## Negative-mode metabolite profile of plasma from wild-type mice on a low-fat control diet

Blood plasma was taken by cardiac puncture from wild-type male and female mice fed a defined low-fat diet (6% of calories from fat) for eight weeks, starting at weaning age. Small polar metabolites and free fatty acids were extracted with cold organic solvent and measured by reversed-phase liquid chromatography–mass spectrometry in negative ion mode. These animals serve as the reference group for a study of diet and a Down syndrome mouse model.

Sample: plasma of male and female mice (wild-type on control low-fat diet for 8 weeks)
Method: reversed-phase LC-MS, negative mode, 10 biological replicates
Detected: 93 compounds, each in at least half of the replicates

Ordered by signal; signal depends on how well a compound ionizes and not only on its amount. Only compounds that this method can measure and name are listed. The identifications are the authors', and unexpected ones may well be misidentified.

Molecule	Detected in
Palmitic acid	10/10
FA 18:1	10/10
Linoleic acid	10/10
FA 16:1	10/10
Stearic acid	10/10
Arachidonic acid	10/10
Lactic acid	10/10
Docosahexaenoic acid	10/10
Myristic acid	10/10
Ascorbic acid	10/10
Citric acid	10/10
alpha-Linolenic acid	10/10
Glucose	10/10
Phosphate	10/10
Malic acid	10/10
Succinic acid	10/10
Dihomo-gamma-linolenic acid	10/10
FA 14:1	10/10
Uric acid	10/10
Docosapentaenoic acid	10/10
Lauric acid	10/10
Pelargonic acid	10/10
EPA	10/10
Capric acid	10/10
Glutamine	10/10
Pyruvic acid	10/10
2-Oxoglutaric acid	10/10
Hypoxanthine	10/10
S-Glutathionylcysteine	10/10
Dehydroascorbic acid	10/10
Fumaric acid	10/10
Taurine	10/10
Glutamic acid	10/10
2-Hydroxyglutaric acid or Citramalic acid	10/10
UDP	10/10
5-Oxoproline	10/10
Glycerol 3-phosphate	10/10
Phenylalanine	10/10
2-Oxoadipic acid	10/10
Pyrophosphate	10/10
Itaconic acid	10/10
Ribose	10/10
gamma-Glutamylglutamine	10/10
Allantoin	10/10
Serine	10/10
Glutathione disulfide	10/10
Asparagine	10/10
Glycolic acid	10/10
Inosine	10/10
Aspartic acid	10/10
Cystine	10/10
Dodecanedioic acid	10/10
4-Acetamidobutanoic acid	10/10
Mannitol	10/10
Glucose 6-phosphate	10/10
Indolepyruvic acid	10/10
2-Aminomuconic acid	10/10
Ribulose 5-phosphate	10/10
Glycine	10/10
Heptanoic acid	10/10
CAR 20:4	10/10
Sphinganine 1-phosphate	10/10
Maltose	10/10
Sedoheptulose 1-phosphate	10/10
N-Acetylneuraminic acid	10/10
Uracil	10/10
5,6-Dihydrothymine	10/10
Caproic acid	10/10
N-Succinyl-glutamate 5-semialdehyde	10/10
Thymidine	10/10
Quinolinic acid	10/10
2-Oxoglutaramic acid	10/10
N-Glycolylneuraminic acid	10/10
Maltotriose	10/10
Creatinine	10/10
Cysteinylglycine	10/10
ADP-ribose	10/10
dTMP	10/10
Oxaloacetic acid	10/10
2-Phosphoglyceric acid or 3-Phosphoglyceric acid	10/10
Tryptamine	10/10
Thymine	10/10
6-Phosphogluconic acid	10/10
Arabitol	10/10
Phosphoenolpyruvic acid	10/10
UDP-N-acetylglucosamine	9/10
Biliverdin	10/10
gamma-Glutamyltaurine	10/10
Indole-3-acetic acid	10/10
dCMP	10/10
1,3-Bisphosphoglyceric acid	10/10
Anthranilic acid	9/10
CMP	8/10

Long-chain free fatty acids (led by palmitic, oleic and linoleic acid) give the strongest signals, followed by lactate, citrate and other central carbon metabolites. Ascorbate is readily detected, as expected in mice, which synthesize vitamin C. Peak areas reflect how well each compound ionizes as well as how much is present, so ranks across different compound classes are only a rough guide.